**Nuclear extract proteome of formaldehyde-crosslinked mouse kidney at ZT4 [1-275 of 7169]**

Kidneys from C57BL/6N mice collected at ZT4 were crosslinked with formaldehyde, and a sonicated nuclear extract was prepared as input for chromatin immunoprecipitation. It was also analysed directly to measure protein levels in the starting material.

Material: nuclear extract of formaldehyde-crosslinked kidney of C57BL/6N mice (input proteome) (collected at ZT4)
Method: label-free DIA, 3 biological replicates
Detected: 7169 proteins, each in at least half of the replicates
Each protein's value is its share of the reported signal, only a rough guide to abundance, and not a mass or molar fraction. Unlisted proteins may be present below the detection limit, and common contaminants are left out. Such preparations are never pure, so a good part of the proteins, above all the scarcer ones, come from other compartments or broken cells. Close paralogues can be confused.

| gene | protein id | protein | amount (%) | annotated in |
| --- | --- | --- | --- | --- |
| Hbb-bs | A8DUK4 | Beta-globin | 3.4 |  |
| Hba | P01942 | Hemoglobin subunit alpha | 3.3 |  |
| Hist1h2af | Q8CGP5 | Histone H2A type 1-F | 1.7 | nucleus and chromosome |
| H2bc18 | Q64525 | Histone H2B type 2-B | 1.4 | nucleus and chromosome |
| Atp5f1b | P56480 | ATP synthase F(1) complex catalytic subunit beta, mitochondrial | 1.1 | mitochondrion |
| Cycs | P62897 | Cytochrome c, somatic | 0.93 | mitochondrion |
| Gapdh | P16858 | Glyceraldehyde-3-phosphate dehydrogenase | 0.88 | cytoplasm and cytosol |
| Hnrnpa3 | Q8BG05 | Heterogeneous nuclear ribonucleoprotein A3 | 0.75 | nucleus |
| Acsm2 | Q8K0L3 | Acyl-coenzyme A synthetase ACSM2, mitochondrial | 0.72 | mitochondrion |
| Idh2 | P54071 | Isocitrate dehydrogenase [NADP], mitochondrial | 0.7 | mitochondrion |
| H2az1/H2az2 | P0C0S6 | Histone H2A.Z | 0.69 | nucleus and chromosome |
| Cat | P24270 | Catalase | 0.69 | peroxisome |
| Tpm3 | P21107 | Tropomyosin alpha-3 chain | 0.65 | cytoplasm and cytoskeleton |
| Actg2 | P63268 | Actin, gamma-enteric smooth muscle | 0.6 | cytoplasm and cytoskeleton |
| Abhd14b | Q8VCR7 | Putative protein-lysine deacylase ABHD14B | 0.57 | cytoplasm and nucleus |
| Ak4 | Q9WUR9 | Adenylate kinase 4, mitochondrial | 0.55 | mitochondrion |
| Hnrnpa2b1 | O88569 | Heterogeneous nuclear ribonucleoproteins A2/B1 | 0.55 | nucleus and nucleoplasm |
| Alb | P07724 | Albumin | 0.51 | secreted |
| Acadm | P45952 | Medium-chain specific acyl-CoA dehydrogenase, mitochondrial | 0.51 | mitochondrion |
| Tubb4b | P68372 | Tubulin beta-4B chain | 0.49 | cytoplasm and cytoskeleton |
| Myl6 | Q60605 | Myosin light polypeptide 6 | 0.48 |  |
| Rps27a | P62983 | Ubiquitin-ribosomal protein eS31 fusion protein | 0.48 | cytoplasm and nucleus |
| Bphl | Q8R164 | Serine hydrolase BPHL | 0.48 | mitochondrion |
| Actb | P60710 | Actin, cytoplasmic 1 | 0.47 | cytoplasm and cytoskeleton |
| H4c1 | P62806 | Histone H4 | 0.47 | nucleus and chromosome |
| Hspa8 | P63017 | Heat shock cognate 71 kDa protein | 0.46 | cytoplasm and melanosome |
| Nme1 | P15532 | Nucleoside diphosphate kinase A | 0.46 | cytoplasm and nucleus |
| Scp2 | P32020 | Sterol carrier protein 2 | 0.46 | cytoplasm and peroxisome |
| Aldh6a1 | Q9EQ20 | Methylmalonate-semialdehyde/malonate-semialdehyde dehydrogenase [acylating], mitochondrial | 0.45 | mitochondrion |
| Pgk1 | P09411 | Phosphoglycerate kinase 1 | 0.42 | cytoplasm and cytosol |
| Keg1 | Q9DCY0 | Glycine N-acyltransferase-like protein Keg1 | 0.41 | cytoplasm and cytoskeleton |
| Hmgb1 | P63158 | High mobility group protein B1 | 0.4 | nucleus and cytoplasm |
| H1-3 | P43277 | Histone H1.3 | 0.4 | nucleus and chromosome |
| Ehhadh | Q9DBM2 | Peroxisomal bifunctional enzyme | 0.4 | peroxisome |
| Hint2 | Q9D0S9 | Adenosine 5'-monophosphoramidase HINT2 | 0.39 | mitochondrion |
| Prdx5 | P99029 | Peroxiredoxin-5, mitochondrial | 0.39 | mitochondrion and cytoplasm |
| Hnrnpk | P61979 | Heterogeneous nuclear ribonucleoprotein K | 0.37 | cytoplasm and nucleus |
| Eif5a | P63242 | Eukaryotic translation initiation factor 5A-1 | 0.35 | cytoplasm and nucleus |
| Cbr1 | P48758 | Carbonyl reductase [NADPH] 1 | 0.35 | cytoplasm |
| Ndufa4 | Q62425 | Cytochrome c oxidase subunit NDUFA4 | 0.34 | mitochondrion |
| Hibadh | Q99L13 | 3-hydroxyisobutyrate dehydrogenase, mitochondrial | 0.33 | mitochondrion |
| Ppa2 | Q91VM9 | Inorganic pyrophosphatase 2, mitochondrial | 0.32 | mitochondrion |
| Tuba1c | P68373 | Tubulin alpha-1C chain | 0.32 | cytoplasm and cytoskeleton |
| Eef1a1 | P10126 | Elongation factor 1-alpha 1 | 0.31 | cytoplasm and nucleus |
| Mif | P34884 | Macrophage migration inhibitory factor | 0.3 | secreted and cytoplasm |
| Dlst | Q9D2G2 | Dihydrolipoyllysine-residue succinyltransferase component of 2-oxoglutarate dehydrogenase complex, mitochondrial | 0.3 | mitochondrion and nucleus |
| Suclg1 | Q9WUM5 | Succinate--CoA ligase [ADP/GDP-forming] subunit alpha, mitochondrial | 0.3 | mitochondrion |
| Nme2 | Q01768 | Nucleoside diphosphate kinase B | 0.29 | cytoplasm and cell projection |
| Hspe1 | Q64433 | 10 kDa heat shock protein, mitochondrial | 0.29 | mitochondrion |
| Etfa | Q99LC5 | Electron transfer flavoprotein subunit alpha, mitochondrial | 0.29 | mitochondrion |
| Acaa2 | Q8BWT1 | 3-ketoacyl-CoA thiolase, mitochondrial | 0.29 | mitochondrion |
| Aldob | Q91Y97 | Fructose-bisphosphate aldolase B | 0.28 | cytoplasm and cytosol |
| Prdx1 | P35700 | Peroxiredoxin-1 | 0.28 | cytoplasm |
| Gstm1 | P10649 | Glutathione S-transferase Mu 1 | 0.26 | cytoplasm |
| Hspd1 | P63038 | 60 kDa heat shock protein, mitochondrial | 0.26 | mitochondrion |
| Atp5f1a | Q03265 | ATP synthase F(1) complex subunit alpha, mitochondrial | 0.26 | mitochondrion and cell membrane |
| Mdh2 | P08249 | Malate dehydrogenase, mitochondrial | 0.25 | mitochondrion |
| Ldhd | Q7TNG8 | Probable D-lactate dehydrogenase, mitochondrial | 0.25 | mitochondrion |
| Psap | Q61207 | Prosaposin | 0.25 | secreted and lysosome |
| Kgd4 | Q9CQX8 | Alpha-ketoglutarate dehydrogenase component 4 | 0.25 | mitochondrion |
| H1-2 | P15864 | Histone H1.2 | 0.25 | nucleus and chromosome |
| G3bp1 | P97855 | Ras GTPase-activating protein-binding protein 1 | 0.24 | cytoplasm and cytosol |
| Idh3a | Q9D6R2 | Isocitrate dehydrogenase [NAD] subunit alpha, mitochondrial | 0.24 | mitochondrion |
| Akr7a2 | Q8CG76 | Aflatoxin B1 aldehyde reductase member 2 | 0.24 | mitochondrion and Golgi |
| Ppia | P17742 | Peptidyl-prolyl cis-trans isomerase A | 0.23 | cytoplasm and secreted |
| Acox1 | Q9R0H0 | Peroxisomal acyl-coenzyme A oxidase 1 | 0.23 | peroxisome |
| Cyb5a | P56395 | Cytochrome b5 | 0.23 | endoplasmic reticulum and microsome membrane |
| Hint1 | P70349 | Adenosine 5'-monophosphoramidase HINT1 | 0.23 | cytoplasm and nucleus |
| Septin2 | P42208 | Septin-2 | 0.22 | cytoplasm and cytoskeleton |
| Aco2 | Q99KI0 | Aconitate hydratase, mitochondrial | 0.22 | mitochondrion |
| Atp6v1e1 | P50518 | V-type proton ATPase subunit E 1 | 0.22 | apical cell membrane and cytoplasmic vesicle |
| Alyref | O08583 | THO complex subunit 4 | 0.22 | nucleus and cytoplasm |
| Rps12 | P63323 | Small ribosomal subunit protein eS12 | 0.21 | nucleus and nucleolus |
| Alpl | P09242 | Alkaline phosphatase, tissue-nonspecific isozyme | 0.2 | cell membrane and extracellular vesicle membrane |
| Cryab | P23927 | Alpha-crystallin B chain | 0.2 | cytoplasm and cytosol |
| Acot13 | Q9CQR4 | Acyl-coenzyme A thioesterase 13 | 0.2 | cytoplasm and cytosol |
| H3c1 | P68433 | Histone H3.1 | 0.2 | nucleus and chromosome |
| Rps20 | P60867 | Small ribosomal subunit protein uS10 | 0.2 | cytoplasm |
| Hnrnph1 | O35737 | Heterogeneous nuclear ribonucleoprotein H | 0.19 | nucleus and nucleoplasm |
| Glyat | Q91XE0 | Glycine N-acyltransferase | 0.19 | mitochondrion |
| H2ac21 | Q64522 | Histone H2A type 2-B | 0.19 | nucleus and chromosome |
| Ak3 | Q9WTP7 | GTP:AMP phosphotransferase AK3, mitochondrial | 0.19 | mitochondrion |
| Lrpap1 | P55302 | Alpha-2-macroglobulin receptor-associated protein | 0.19 | rough endoplasmic reticulum lumen and endoplasmic reticulum |
| Sptan1 | P16546 | Spectrin alpha chain, non-erythrocytic 1 | 0.19 | cytoplasm and cytoskeleton |
| Glud1 | P26443 | Glutamate dehydrogenase 1, mitochondrial | 0.18 | mitochondrion and endoplasmic reticulum |
| Acat1 | Q8QZT1 | Acetyl-CoA acetyltransferase, mitochondrial | 0.18 | mitochondrion |
| Atp6v1a | P50516 | V-type proton ATPase catalytic subunit A | 0.18 | cytoplasm and cytosol |
| Gatm | Q9D964 | Glycine amidinotransferase, mitochondrial | 0.18 | mitochondrion |
| Gstp1 | P19157 | Glutathione S-transferase P 1 | 0.18 | cytoplasm and mitochondrion |
| Nudt19 | P11930 | Acyl-coenzyme A diphosphatase NUDT19 | 0.18 | peroxisome |
| Tpm1 | P58771 | Tropomyosin alpha-1 chain | 0.18 | cytoplasm and cytoskeleton |
| Rplp2 | P99027 | Large ribosomal subunit protein P2 | 0.18 |  |
| Srsf3 | P84104 | Serine/arginine-rich splicing factor 3 | 0.17 | nucleus and cytoplasm |
| Hnrnpd | Q60668 | Heterogeneous nuclear ribonucleoprotein D0 | 0.17 | nucleus and cytoplasm |
| Gatd3 | Q9D172 | Glutamine amidotransferase-like class 1 domain-containing protein 3, mitochondrial | 0.17 | mitochondrion |
| Apoa1 | Q00623 | Apolipoprotein A-I | 0.16 | secreted |
| Hba-a1 | Q91VB8 | Isoform of P01942, Alpha globin 1 | 0.16 |  |
| Ndrg1 | Q62433 | Protein NDRG1 | 0.16 | cytoplasm and cytosol |
| Atp5pd | Q9DCX2 | ATP synthase peripheral stalk subunit d, mitochondrial | 0.16 | mitochondrion |
| Esd | Q9R0P3 | S-formylglutathione hydrolase | 0.16 | cytoplasm and cytoplasmic vesicle |
| Hsp90ab1 | P11499 | Heat shock protein HSP 90-beta | 0.16 | cytoplasm and melanosome |
| Gpx1 | P11352 | Glutathione peroxidase 1 | 0.16 | cytoplasm and mitochondrion |
| Pebp1 | P70296 | Phosphatidylethanolamine-binding protein 1 | 0.15 | cytoplasm |
| Calm3 | P0DP28 | Calmodulin-3 | 0.15 | cytoplasm and cytoskeleton |
| Rps18 | P62270 | Small ribosomal subunit protein uS13 | 0.15 | cytoplasm |
| Cs | Q9CZU6 | Citrate synthase, mitochondrial | 0.15 | mitochondrion |
| Cltb | Q6IRU5 | Clathrin light chain B | 0.15 | cytoplasmic vesicle membrane and membrane |
| Cox6b1 | P56391 | Cytochrome c oxidase subunit 6B1 | 0.14 | mitochondrion |
| Sord | Q64442 | Sorbitol dehydrogenase | 0.14 | mitochondrion and cell projection |
| Aldh4a1 | Q8CHT0 | Delta-1-pyrroline-5-carboxylate dehydrogenase, mitochondrial | 0.14 | mitochondrion |
| Aldh2 | P47738 | Aldehyde dehydrogenase, mitochondrial | 0.14 | mitochondrion |
| Eno1 | P17182 | Alpha-enolase | 0.14 | cytoplasm and cell membrane |
| Hnrnpab | Q99020 | Heterogeneous nuclear ribonucleoprotein A/B | 0.14 | nucleus and cytoplasm |
| Fabp4 | P04117 | Fatty acid-binding protein, adipocyte | 0.14 | cytoplasm and nucleus |
| Slc25a5 | P51881 | ADP/ATP translocase 2 | 0.14 | mitochondrion and membrane |
| Akr1c21 | Q91WR5 | Aldo-keto reductase family 1 member C21 | 0.14 | cytoplasm |
| Idh1 | O88844 | Isocitrate dehydrogenase [NADP] cytoplasmic | 0.14 | cytoplasm and cytosol |
| Acadl | P51174 | Long-chain specific acyl-CoA dehydrogenase, mitochondrial | 0.13 | mitochondrion |
| Atp5po | Q9DB20 | ATP synthase peripheral stalk subunit OSCP, mitochondrial | 0.13 | mitochondrion |
| Pdia3 | P27773 | Protein disulfide-isomerase A3 | 0.13 | endoplasmic reticulum and melanosome |
| Atpif1 | E9PV44 | Isoform of O35143, ATP synthase F1 subunit epsilon | 0.13 |  |
| Pcbd1 | P61458 | Pterin-4-alpha-carbinolamine dehydratase | 0.13 | cytoplasm and nucleus |
| Aldoa | P05064 | Fructose-bisphosphate aldolase A | 0.13 | cytoplasm and myofibril |
| Acaa1a | Q921H8 | 3-ketoacyl-CoA thiolase A, peroxisomal | 0.13 | peroxisome |
| Ndufa13 | Q9ERS2 | NADH dehydrogenase [ubiquinone] 1 alpha subcomplex subunit 13 | 0.13 | mitochondrion and nucleus |
| Cryz | P47199 | Quinone oxidoreductase | 0.13 | cytoplasm |
| Txn | P10639 | Thioredoxin | 0.13 | nucleus and cytoplasm |
| Eci1 | P42125 | Enoyl-CoA delta isomerase 1, mitochondrial | 0.13 | mitochondrion |
| H1-0 | P10922 | Histone H1.0 | 0.13 | nucleus and chromosome |
| Rps7 | P62082 | Small ribosomal subunit protein eS7 | 0.13 | cytoplasm and cytoskeleton |
| Hnrnpl | Q8R081 | Heterogeneous nuclear ribonucleoprotein L | 0.13 | nucleus and nucleoplasm |
| Pc | Q05920 | Pyruvate carboxylase, mitochondrial | 0.12 | mitochondrion |
| H1-4 | P43274 | Histone H1.4 | 0.12 | nucleus and chromosome |
| Hadh | Q61425 | Hydroxyacyl-coenzyme A dehydrogenase, mitochondrial | 0.12 | mitochondrion and nucleus |
| Hnrnpa1 | P49312 | Heterogeneous nuclear ribonucleoprotein A1 | 0.12 | nucleus and cytoplasm |
| Akr1a1 | Q9JII6 | Aldo-keto reductase family 1 member A1 | 0.12 | cytoplasm and cytosol |
| Hspa9 | P38647 | Stress-70 protein, mitochondrial | 0.12 | mitochondrion and nucleus |
| Acads | Q07417 | Short-chain specific acyl-CoA dehydrogenase, mitochondrial | 0.12 | mitochondrion |
| Rps10 | P63325 | Small ribosomal subunit protein eS10 | 0.12 | cytoplasm and nucleus |
| Decr1 | Q9CQ62 | 2,4-dienoyl-CoA reductase [(3E)-enoyl-CoA-producing], mitochondrial | 0.12 | mitochondrion |
| Tpi1 | P17751 | Triosephosphate isomerase | 0.12 | cytoplasm |
| Ass1 | P16460 | Argininosuccinate synthase | 0.12 | cytoplasm and cytosol |
| Mdh1 | P14152 | Malate dehydrogenase, cytoplasmic | 0.12 | cytoplasm and cytosol |
| Ndufab1 | Q9CR21 | Acyl carrier protein, mitochondrial | 0.12 | mitochondrion |
| Sptbn1 | Q62261 | Spectrin beta chain, non-erythrocytic 1 | 0.12 | cytoplasm and cytoskeleton |
| Rpl12 | P35979 | Large ribosomal subunit protein uL11 | 0.12 | cytoplasm |
| Fahd1 | Q8R0F8 | Oxaloacetate tautomerase FAHD1, mitochondrial | 0.11 | mitochondrion and cytoplasm |
| Myl9 | Q9CQ19 | Myosin regulatory light polypeptide 9 | 0.11 | cytoplasm and cytoskeleton |
| Pecr | Q99MZ7 | Peroxisomal trans-2-enoyl-CoA reductase | 0.11 | peroxisome |
| Rhoa | Q9QUI0 | Transforming protein RhoA | 0.11 | cell membrane and cytoplasm |
| Clta | O08585 | Clathrin light chain A | 0.11 | cytoplasmic vesicle membrane and membrane |
| Tpp1 | O89023 | Tripeptidyl-peptidase 1 | 0.11 | lysosome and melanosome |
| Calb1 | P12658 | Calbindin | 0.11 |  |
| Snrpg | P62309 | Small nuclear ribonucleoprotein G | 0.11 | cytoplasm and cytosol |
| Vim | P20152 | Vimentin | 0.11 | cytoplasm and cytoskeleton |
| Gpd1 | P13707 | Glycerol-3-phosphate dehydrogenase [NAD(+)], cytoplasmic | 0.11 | cytoplasm |
| Ube2n | P61089 | Ubiquitin-conjugating enzyme E2 N | 0.11 | nucleus and cytoplasm |
| Banf1 | O54962 | Barrier-to-autointegration factor | 0.11 | nucleus and chromosome |
| Adh1 | P00329 | Alcohol dehydrogenase 1 | 0.11 | cytoplasm |
| Gstt1 | Q64471 | Glutathione S-transferase theta-1 | 0.11 | cytoplasm and nucleus |
| Dbi | P31786 | Acyl-CoA-binding protein | 0.11 | endoplasmic reticulum and Golgi |
| Prdx3 | P20108 | Thioredoxin-dependent peroxide reductase, mitochondrial | 0.11 | mitochondrion and cytoplasm |
| Cdh16 | O88338 | Cadherin-16 | 0.11 | cell membrane |
| Rbm3 | O89086 | RNA-binding protein 3 | 0.11 | nucleus and cytoplasm |
| Rps21 | Q9CQR2 | Small ribosomal subunit protein eS21 | 0.11 | cytoplasm and cytosol |
| Atp6v1f | Q9D1K2 | V-type proton ATPase subunit F | 0.11 | cytoplasmic vesicle and secretory vesicle |
| Rps29 | P62274 | Small ribosomal subunit protein uS14 | 0.11 | cytoplasm and cytosol |
| Etfb | Q9DCW4 | Electron transfer flavoprotein subunit beta | 0.11 | mitochondrion |
| Uqcrq | Q9CQ69 | Cytochrome b-c1 complex subunit 8 | 0.11 | mitochondrion |
| Lmna | P48678 | Prelamin-A/C | 0.11 | nucleus and nucleoplasm |
| Lactb2 | Q99KR3 | Endoribonuclease LACTB2 | 0.1 | mitochondrion |
| C1qbp | O35658 | Complement component 1 Q subcomponent-binding protein, mitochondrial | 0.1 | mitochondrion and nucleus |
| Ehd1 | Q9WVK4 | EH domain-containing protein 1 | 0.1 | recycling endosome membrane and early endosome membrane |
| H2bc12 | Q8CGP1 | Histone H2B type 1-K | 0.1 | nucleus and chromosome |
| Myh9 | Q8VDD5 | Myosin-9 | 0.1 | cytoplasm and cytoskeleton |
| Ndufa8 | Q9DCJ5 | NADH dehydrogenase [ubiquinone] 1 alpha subcomplex subunit 8 | 0.1 | mitochondrion |
| Anp32a | O35381 | Acidic leucine-rich nuclear phosphoprotein 32 family member A | 0.1 | nucleus and cytoplasm |
| Dpep1 | P31428 | Dipeptidase 1 | 0.1 | apical cell membrane and cell projection |
| Cox6a1 | P43024 | Cytochrome c oxidase subunit 6A1, mitochondrial | 0.099 | mitochondrion |
| Idh3b | Q91VA7 | Isocitrate dehydrogenase | 0.099 |  |
| P4hb | P09103 | Protein disulfide-isomerase | 0.098 | endoplasmic reticulum and melanosome |
| Dab2 | P98078 | Disabled homolog 2 | 0.098 | cytoplasmic vesicle and clathrin-coated vesicle membrane |
| Fau | P62862 | Ubiquitin-like FUBI-ribosomal protein eS30 fusion protein | 0.098 | nucleus and cytoplasm |
| Dld | O08749 | Dihydrolipoyl dehydrogenase, mitochondrial | 0.098 | mitochondrion and nucleus |
| Actn4 | P57780 | Alpha-actinin-4 | 0.097 | nucleus and cytoplasm |
| Fh | P97807 | Fumarate hydratase, mitochondrial | 0.097 | mitochondrion and cytoplasm |
| Pck1 | Q9Z2V4 | Phosphoenolpyruvate carboxykinase, cytosolic [GTP] | 0.097 | cytoplasm and cytosol |
| Tufm | Q8BFR5 | Elongation factor Tu, mitochondrial | 0.096 | mitochondrion |
| Ech1 | O35459 | Delta(3,5)-Delta(2,4)-dienoyl-CoA isomerase, mitochondrial | 0.095 | mitochondrion and peroxisome |
| Hspa5 | P20029 | Endoplasmic reticulum chaperone BiP | 0.095 | endoplasmic reticulum and melanosome |
| Mapt | P10637 | Microtubule-associated protein tau | 0.095 | cytoplasm and cytosol |
| Gstz1 | Q9WVL0 | Maleylacetoacetate isomerase | 0.095 | cytoplasm |
| Sult1d1 | Q3UZZ6 | Sulfotransferase 1 family member D1 | 0.094 | cytoplasm |
| Ogdh | Q60597 | 2-oxoglutarate dehydrogenase complex component E1 | 0.093 | mitochondrion and nucleus |
| Ahsg | P29699 | Alpha-2-HS-glycoprotein | 0.092 | secreted |
| Lrp2 | A2ARV4 | Low-density lipoprotein receptor-related protein 2 | 0.092 | apical cell membrane and endosome lumen |
| Hsp90aa1 | P07901 | Heat shock protein HSP 90-alpha | 0.092 | nucleus and cytoplasm |
| Pipox | Q9D826 | Peroxisomal sarcosine oxidase | 0.091 | peroxisome |
| Krt18 | P05784 | Keratin, type I cytoskeletal 18 | 0.091 | nucleus and cytoplasm |
| Rps19 | Q9CZX8 | Small ribosomal subunit protein eS19 | 0.09 | cytoplasm and nucleus |
| Macroh2a1 | Q9QZQ8 | Core histone macro-H2A.1 | 0.09 | nucleus and chromosome |
| Npm1 | Q61937 | Nucleophosmin | 0.089 | nucleus and nucleolus |
| Gsta2 | P10648 | Glutathione S-transferase A2 | 0.089 |  |
| Rpl17 | Q9CPR4 | Large ribosomal subunit protein uL22 | 0.089 | cytoplasm |
| Atp1b1 | P14094 | Sodium/potassium-transporting ATPase subunit beta-1 | 0.088 | cell membrane and apical cell membrane |
| Srsf7 | Q8BL97 | Serine/arginine-rich splicing factor 7 | 0.087 | nucleus and cytoplasm |
| Msn | P26041 | Moesin | 0.087 | cell membrane and cytoplasm |
| Grhpr | Q91Z53 | Glyoxylate reductase/hydroxypyruvate reductase | 0.086 |  |
| Gpx3 | P46412 | Glutathione peroxidase 3 | 0.086 | secreted |
| Hmgb2 | P30681 | High mobility group protein B2 | 0.086 | nucleus and chromosome |
| Echs1 | Q8BH95 | Enoyl-CoA hydratase, mitochondrial | 0.086 | mitochondrion |
| Btf3l4 | Q9CQH7 | Transcription factor BTF3 homolog 4 | 0.085 |  |
| Lin7c | O88952 | Protein lin-7 homolog C | 0.084 | cell membrane and basolateral cell membrane |
| Cyc1 | Q9D0M3 | Cytochrome c1, heme protein, mitochondrial | 0.084 | mitochondrion |
| Rps14 | P62264 | Small ribosomal subunit protein uS11 | 0.084 | cytoplasm and nucleus |
| Fkbp3 | Q62446 | Peptidyl-prolyl cis-trans isomerase FKBP3 | 0.084 | nucleus |
| Nherf2 | Q9JHL1 | Na(+)/H(+) exchange regulatory cofactor NHE-RF2 | 0.084 | endomembrane system and nucleus |
| Ugt2b1 | Q8R084 | UDP-glucuronosyltransferase | 0.084 |  |
| Ndufa2 | Q9CQ75 | NADH dehydrogenase [ubiquinone] 1 alpha subcomplex subunit 2 | 0.084 | mitochondrion |
| Ptges3 | Q9R0Q7 | Prostaglandin E synthase 3 | 0.084 | cytoplasm |
| Naca | P70670 | Nascent polypeptide-associated complex subunit alpha, muscle-specific form | 0.083 | cytoplasm and nucleus |
| Pdha1 | P35486 | Pyruvate dehydrogenase E1 component subunit alpha, somatic form, mitochondrial | 0.083 | mitochondrion |
| Lgals1 | P16045 | Galectin-1 | 0.083 | secreted and extracellular space |
| Atp6v1d | P57746 | V-type proton ATPase subunit D | 0.083 | membrane and cytoplasmic vesicle |
| Eef1d | P57776 | Elongation factor 1-delta | 0.083 | nucleus |
| Itgb1 | P09055 | Integrin beta-1 | 0.082 | cell membrane and cell projection |
| Rps4x | P62702 | Small ribosomal subunit protein eS4 | 0.081 | cytoplasm and nucleus |
| Park7 | Q99LX0 | Parkinson disease protein 7 homolog | 0.08 | cell membrane and cytoplasm |
| Atp5f1c | Q91VR2 | ATP synthase F(1) complex subunit gamma, mitochondrial | 0.08 | mitochondrion |
| Akr1b1 | P45376 | Aldo-keto reductase family 1 member B1 | 0.079 | cytoplasm |
| Rps17 | P63276 | Small ribosomal subunit protein eS17 | 0.078 | cytoplasm and nucleus |
| Nherf1 | P70441 | Na(+)/H(+) exchange regulatory cofactor NHE-RF1 | 0.078 | cytoplasm and apical cell membrane |
| Cyp4b1 | Q64462 | Cytochrome P450 4B1 | 0.077 | endoplasmic reticulum and microsome membrane |
| Cltc | Q68FD5 | Clathrin heavy chain 1 | 0.077 | cytoplasmic vesicle membrane and membrane |
| Tpm4 | Q6IRU2 | Tropomyosin alpha-4 chain | 0.077 | cytoplasm and cytoskeleton |
| Apoa4 | P06728 | Apolipoprotein A-IV | 0.077 | secreted |
| Gsta3 | P30115 | Glutathione S-transferase A3 | 0.076 | cytoplasm |
| Rps3a | P97351 | Small ribosomal subunit protein eS1 | 0.076 | cytoplasm and nucleus |
| Serbp1 | Q9CY58 | SERPINE1 mRNA-binding protein 1 | 0.076 | cytoplasm and nucleus |
| Cdc42 | P60766 | Cell division control protein 42 homolog | 0.076 | cell membrane and midbody |
| Rpl23a | P62751 | Large ribosomal subunit protein uL23 | 0.076 | cytoplasm and nucleus |
| Hadhb | Q99JY0 | Trifunctional enzyme subunit beta, mitochondrial | 0.075 | mitochondrion and endoplasmic reticulum |
| Dbt | P53395 | Lipoamide acyltransferase component of branched-chain alpha-keto acid dehydrogenase complex, mitochondrial | 0.075 | mitochondrion |
| Rpl31 | P62900 | Large ribosomal subunit protein eL31 | 0.074 | cytoplasm |
| Sfpq | Q8VIJ6 | Splicing factor, proline- and glutamine-rich | 0.073 | nucleus and cytoplasm |
| Psmd7 | P26516 | 26S proteasome non-ATPase regulatory subunit 7 | 0.072 |  |
| Cnn3 | Q9DAW9 | Calponin-3 | 0.072 |  |
| Flnb | Q80X90 | Filamin-B | 0.071 | cytoplasm and cell cortex |
| Immt | Q8CAQ8 | MICOS complex subunit Mic60 | 0.071 | mitochondrion |
| Nid2 | O88322 | Nidogen-2 | 0.071 | secreted and extracellular space |
| Ybx1 | P62960 | Y-box-binding protein 1 | 0.071 | cytoplasm and nucleus |
| Atp6v1b2 | P62814 | V-type proton ATPase subunit B, brain isoform | 0.07 | apical cell membrane and melanosome |
| Canx | P35564 | Calnexin | 0.07 | endoplasmic reticulum and mitochondrion |
| Thrap3 | Q569Z6 | Thyroid hormone receptor-associated protein 3 | 0.07 | nucleus and nucleoplasm |
| Ndufb4 | Q9CQC7 | NADH dehydrogenase [ubiquinone] 1 beta subcomplex subunit 4 | 0.07 | mitochondrion |
| Krt7 | Q9DCV7 | Keratin, type II cytoskeletal 7 | 0.07 |  |
| Cryl1 | Q99KP3 | Lambda-crystallin homolog | 0.07 | cytoplasm |
| Cavin1 | O54724 | Caveolae-associated protein 1 | 0.07 | membrane and caveola |
| Fgg | Q8VCM7 | Fibrinogen gamma chain | 0.069 | secreted |
| Plpbp | Q9Z2Y8 | Pyridoxal phosphate homeostasis protein | 0.069 |  |
| Ahnak | E9Q616 | AHNAK nucleoprotein (desmoyokin) | 0.069 |  |
| Chchd3 | Q9CRB9 | MICOS complex subunit Mic19 | 0.069 | mitochondrion and cytoplasm |
| Ran | P62827 | GTP-binding nuclear protein Ran | 0.068 | nucleus and cytoplasm |
| Ddx5 | Q61656 | Probable ATP-dependent RNA helicase DDX5 | 0.068 | nucleus and nucleolus |
| Ywhaz | P63101 | 14-3-3 protein zeta/delta | 0.068 | cytoplasm and melanosome |
| Rps9 | Q6ZWN5 | Small ribosomal subunit protein uS4 | 0.068 | cytoplasm and nucleus |
| Cox7a2 | P48771 | Cytochrome c oxidase subunit 7A2, mitochondrial | 0.068 | mitochondrion |
| Camk2d | Q6PHZ2 | Calcium/calmodulin-dependent protein kinase type II subunit delta | 0.068 | cell membrane and sarcolemma |
| Ndufv2 | Q9D6J6 | NADH dehydrogenase [ubiquinone] flavoprotein 2, mitochondrial | 0.067 | mitochondrion |
| Ywhae | P62259 | 14-3-3 protein epsilon | 0.067 | nucleus and cytoplasm |
| Dhrs4 | Q99LB2 | Dehydrogenase/reductase SDR family member 4 | 0.067 | peroxisome |
| Agrn | A2ASQ1 | Agrin | 0.067 | synapse and cell membrane |
| Ndufs6 | P52503 | NADH dehydrogenase [ubiquinone] iron-sulfur protein 6, mitochondrial | 0.067 | mitochondrion |
| Fga | E9PV24 | Fibrinogen alpha chain | 0.066 | secreted |
| Cmpk1 | Q9DBP5 | UMP-CMP kinase | 0.066 | nucleus and cytoplasm |

Hemoglobin chains and albumin rank near the top, reflecting blood retained in this well-perfused organ. Histones and HMGB1 are abundant, alongside mitochondrial and proximal tubule enzymes such as ACSM2, KEG1 and adenylate kinase 4, which shows the nuclear extract is crude.